Title: Sus scrofa Treacle ribosome biogenesis factor 1 (TCOF1)

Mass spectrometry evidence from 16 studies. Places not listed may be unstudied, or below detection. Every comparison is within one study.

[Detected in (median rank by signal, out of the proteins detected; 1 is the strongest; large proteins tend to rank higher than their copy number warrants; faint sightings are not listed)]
- anterior pituitary cells	rank 980 of 6400 (1 study)
- peripheral blood mononuclear cells	rank 760 of 2800 (1 study)
- pancreatic ductal organoids	rank 1400 of 8300 (1 study)
- IPEC-J2 cells (Sus scrofa with Salmonella enterica)	rank 880 of 2100 (1 study)
- endometrium	rank 1400 of 5100 (1 study)
- IPEC-J2 cells	rank 1100 of 2000 (1 study)
- ileum	rank 1400 of 3300 (1 study)
- pancreas	rank 2000 of 6500 (2 studies, 1700 to 2400)
- distal colon	rank 1500 of 3200 (1 study)
- granulosa cells	rank 1600 of 3700 (2 studies, 1100 to 2100)
- airway leukocytes	rank 1400 of 2400 (1 study)
- right atrium	rank 2200 of 5200 (1 study)
- duodenum	rank 1800 of 3500 (1 study)
- left ventricle	rank 2200 of 5000 (1 study)
- jejunum	rank 1800 of 3500 (1 study)
- right ventricle	rank 2300 of 5000 (1 study)
- proximal colon	rank 2000 of 3500 (1 study)
- left atrium	rank 2400 of 5200 (1 study)
- cecum	rank 2100 of 3500 (1 study)
- liver	rank 2900 of 5600 (1 study)
- lung	rank 2900 of 4600 (1 study)
- lung	rank 3800 of 6100 (1 study)
- longissimus dorsi muscle	rank 3500 of 5100 (1 study)

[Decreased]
- longissimus dorsi muscle of large-body Lijiang pigs | 6 months vs 0 months old, large-body Lijiang pigs | 2x (n=3)